# Proteome of lung tissue from nude mice carrying B16-F10 melanoma lung metastases under sleep fragmentation (rows 1–442 of 5751)

Female BALB/c nude mice received tail-vein injections of B16-F10-luc-G5 mouse melanoma cells, which were engineered to express firefly luciferase and which colonise the lung. The mice were also subjected to sleep fragmentation, and some were given a polysaccharide peptide from the medicinal mushroom Ganoderma lucidum (GL-pp). Whole lung tissue from the treated and untreated groups is pooled here to describe what the lung contains.

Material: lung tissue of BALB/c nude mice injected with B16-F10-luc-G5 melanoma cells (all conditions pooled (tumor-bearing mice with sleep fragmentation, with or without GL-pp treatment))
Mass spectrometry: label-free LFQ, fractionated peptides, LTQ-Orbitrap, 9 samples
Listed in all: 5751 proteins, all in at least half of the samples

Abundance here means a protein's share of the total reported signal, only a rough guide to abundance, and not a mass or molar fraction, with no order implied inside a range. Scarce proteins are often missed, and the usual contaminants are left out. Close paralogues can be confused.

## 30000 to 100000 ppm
Alb
Hba
Hbb-b1

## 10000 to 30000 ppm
Actg1 – Actin, cytoplasmic 2
Ahnak – AHNAK nucleoprotein
Gm20425

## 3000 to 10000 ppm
Actn4
Aldh1a1
Aldoa
Atp5f1a
Cbr2
Cltc
Dync1h1
Eef1a1
Eef2
Eno1
Fasn
Fga
Flna
H1-2
H1-4
Hpx
Hsp90ab1
Hspa5
Hspa8
Inmt
Msn
Pdia3
Pgam1
Pgk1
Pkm
Prdx1
Pzp
Sec14l3
Selenbp1/Selenbp2
Sptan1
Sptbn1
Tln1
Tuba1b
Tubb4b
Vcl
Vim

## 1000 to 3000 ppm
Acadl
Ace
Aco2
Actbl2
Actr3
Ager
Ahsg
Akr1b1
Aldh2
Anxa2
Anxa3
Anxa5
Anxa6
Apoa1
Arhgdia
Atp1a1
Atp2a2
Atp5f1b
C3
Ca2
Calm1
Calr
Cap1
Cat
Cavin1
Cd36
Ces1d
Cfl1
Ckb
Copa
Csrp1
Cyb5a
Cyb5r3
Cyp2f2
Dpysl2
Dstn
Eef1d
Eef1g
Ehd1
Ehd2
Ehd4
Eif4a1
Fabp5
Fgb
Fgg
Fhl1
Fth1
Gapdh
Gdi2
Glud1
Gsn
Gstm1
Gstm2
Gstp1/Gstp2
H4c1
Hadha
Hbb-b2
Hmgb1
Hnrnpa2b1
Hnrnph1
Hnrnpk
Hsp90aa1
Hsp90b1
Hspa4
Hspd1
Idh2
Ighg1
Iqgap1
Itgb1
Kng1
Krt19
Lamb3
Lcp1
Ldha
Ldhb
Lgals1
Lmna
Macf1
Map4
Mdh2
Myh14
Myh9
Myl6
Nme2
Ogdh
P4hb
Pafah1b1
Pakap
Pdia4
Pfn1
Plec
Pls3
Ppia
Ppib
Prdx6
Prx
Rab14
Ran
Rpl4
Rpl7a
Rps14
Rps2
Rps3
Rsf1
Scgb1a1
Sdha
Serpina1c/Serpina1a
Serpina3k
Slc25a4
Slc4a1
Sod1
Tagln2
Tkt
Tmt1a
Tns1
Tpi1
Tpm3
Tubb5
Uba1
Uqcrc2
Vcp
Wars1
Wdr1
Xdh
Ywhae
Ywhaz
Zyx

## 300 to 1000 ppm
Aars1
Acaa2
Acadvl
Acat1
Acly
Actn1
Actr2
Adh1
Ahcy
Ahnak2
Ak3
Akap5
Akr1a1
Aldh6a1
Anxa1
Anxa4
Ap2a1
Ap2b1
Apoa4
Apoe
Arf1/Arf3/Arf2
Arpc1b
Arpc2
Atic
Atox1
Atp5pf
Atp6v1a
Blvrb
Bub3
Ca1
Ca4
Cald1
Calu
Cand1
Canx
Capg
Capn2
Capzb
Cav1
Cavin2
Cct2
Cct3
Cct4
Cct5
Cct6a
Cct8
Cd2ap
Ces1c
Cfh
Clic4
Clic5
Clu
Copb2
Coro1a
Cox4i1
Cox5a
Cp
Crip2
Cs
Ctnna1
Ctnnd1
Ctsb
Cycs
Cyp2b10
Cyp4b1
Dars1
Dbi
Dctn1
Ddx39b
Ddx3x/D1Pas1/Ddx3y
Ddx5
Dhx9
Dld
Dpep1
Dpysl3
Dync1li1
Eci1
Eif2b5
Eif2s3x/Eif2s3y
Eif3a
Eif5a
Eloc
Eprs1
Etfa
Etfdh
Ezr
Fabp4
Fermt2
Fkbp1a
Fkbp4
Flnb
Fmo1
Fmo2
Ftl1
Fus
Ganab
Gbp3
Gc
Gdi1
Gfpt1
Glo1
Glod4
Gnai2
Gnb1
Got1
Got2
Gpi
Gpnmb
Gprc5a
Gsta3
H2-D1
H2-K1
H2bc12/H2bc4/H2bc9/…
Hadhb
Hint1
Hk1
Hmgb2
Hnrnpa3
Hnrnpd
Hnrnpl
Hnrnpm
Hnrnpu
Hp
Hspa9
Hspb1
Hspe1
Hyou1
Idh1
Idh3a
Ighg/Ighg2a
Iigp1
Ilk
Immt
Khsrp
Kif5b
Kpnb1
Krt18
Krt7
Krt8
Lgals3
Limch1
Lims1
Lmnb1
Lmo7
Lpp
Lta4h
Ltf
Mapk1
Mb
Mdh1
Mtfr1
Mthfd1
Mug1
Myh6
Myl12b
Mylk
Myo1b
Myo1c
Myof
Ncl
Nherf2
Npc2
Nucb1
Numa1
Oat
Pabpc1
Pacsin2
Pc
Pcbp1
Pdcd6ip
Pdia6
Pebp1
Pgd
Pgm1
Phb1
Phgdh
Plg
Pmel
Por
Ppp1ca
Ppp2r1a
Prdx2
Psmb1
Psmc2
Psmc3
Psmd1
Psmd2
Psmd8
Psme1
Psme2
Ptbp1
Pygb
Rab11b
Rab7a
Rac1
Rack1
Rap1b
Rdx
Rhoa
Rnf213
Rnh1
Rpl10a
Rpl12
Rpl13
Rpl15
Rpl23a
Rpl27
Rpl30
Rpl5
Rpl7
Rplp0
Rplp2
Rpn1
Rpn2
Rps12
Rps15a
Rps16
Rps18
Rps20
Rps27a/Ubb/Ubc
Rps3a
Rps4x
Rps8
Rps9
Rpsa
Rtn4
Samhd1
Sars1
Sec31a
Septin11
Septin2
Septin7
Serbp1
Serpinb6
Serpinb9
Serpinf2
Serpinh1
Sf3b1
Sfpq
Slc25a3
Slc25a5
Snd1
Snrpd2
Spta1
Sptb
Srsf7
Stat1
Stip1
Syne2
Tagln
Taldo1
Tcp1
Tf
Tjp1
Tjp2
Tpm4
Tppp3
Tspan8
Txn
Uggt1
Ugp2
Uqcrc1
Utrn
Vapa
Vars1
Vat1
Vdac1
Vdac2
Vps35
Vwa5a
Ybx1
Ybx3
Ywhaq

Blood and plasma proteins lead the list (hemoglobin chains, albumin, hemopexin, fibrinogen, complement C3), as expected for a richly perfused organ that was not flushed. Lung-typical enzymes such as carbonyl reductase 2, indolethylamine N-methyltransferase, SEC14-like 3 and aldehyde dehydrogenase 1A1 rank high alongside cytoskeletal and glycolytic proteins. The tissue carries melanoma metastases of mouse origin, so some proteins may come from tumour cells rather than normal lung.